**ptenb, Phosphatidylinositol 3,4,5-trisphosphate 3-phosphatase and dual-specificity protein phosphatase PTEN in Danio rerio**

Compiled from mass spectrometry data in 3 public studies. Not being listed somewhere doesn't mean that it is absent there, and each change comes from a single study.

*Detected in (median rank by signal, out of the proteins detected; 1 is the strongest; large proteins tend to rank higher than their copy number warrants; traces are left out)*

- PAC2 cells  rank 3600 of 6400 (1 study)
- larval trunk  rank 3400 of 5700 (1 study)
- atrium  rank 3500 of 5300 (1 study)
- ventricle  rank 3500 of 5000 (1 study)